# Smallminded, isoform A (smid), Drosophila melanogaster

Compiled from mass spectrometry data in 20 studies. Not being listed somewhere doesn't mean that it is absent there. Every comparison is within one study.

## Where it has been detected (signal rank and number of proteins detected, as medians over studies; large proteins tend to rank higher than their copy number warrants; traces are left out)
- S2R+ cells; #460 of 4200 (1 study)
- testis; #1100 of 5700 (1 study)
- S2 cells (Drosophila melanogaster with Cricket paralysis virus); #560 of 1400 (1 study)
- S2 cells; #560 of 1400 (1 study)
- embryo; #650 of 1600 (1 study)
- head; #1300 of 5300 (3 studies, 800 to 1400)
- larva; #1400 of 5100 (2 studies, 660 to 2100)
- midgut; #1100 of 1900 (2 studies, 580 to 1500)
- whole body; #2100 of 4900 (2 studies, 1100 to 3000)
- prepupa; #2500 of 6900 (1 study)

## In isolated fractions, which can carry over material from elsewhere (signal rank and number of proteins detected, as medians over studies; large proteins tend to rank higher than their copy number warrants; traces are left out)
- embryo, nucleus; #530 of 3600 (1 study)
- S2 cells, lipid droplets; #670 of 4100 (1 study)
- L2-4 cells, final pellet; #600 of 3300 (1 study)
- Kc167 cells, nucleus; #820 of 3600 (1 study)

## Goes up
- dissected guts of adult male Drosophila melanogaster | P. entomophila infection (16 h) vs uninfected | 1.6x (n=5)

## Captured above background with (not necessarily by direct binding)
- anti-FLAG pull-downs from Drosophila melanogaster S2 cells | Flag-Blanks pull-down vs untagged parental cells | quantified only in Flag-Blanks (n=3)
- anti-dCoREST pull-downs from nuclear extracts of Drosophila melanogaster S2 cells | anti-dCoREST pull-down vs IgG control | 2.7x (n=4)

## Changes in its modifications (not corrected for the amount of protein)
- K178 SUMOylation (diGly remnant on lysine) (Q9VS62): ovaries of adult Drosophila melanogaster, Ni-affinity purified and K-GG enriched | 6xHis-SUMO-TR pull-down vs wild-type control pull-down | quantified only in His-SUMO (n=3)
- K202 SUMOylation (diGly remnant on lysine) (Q9VS62): ovaries of adult Drosophila melanogaster, Ni-affinity purified and K-GG enriched | 6xHis-SUMO-TR pull-down vs wild-type control pull-down | quantified only in His-SUMO (n=3)
- K5 SUMOylation (diGly remnant on lysine) (Q9VS62): ovaries of adult Drosophila melanogaster, Ni-affinity purified and K-GG enriched | 6xHis-SUMO-TR pull-down vs wild-type control pull-down | quantified only in His-SUMO (n=3)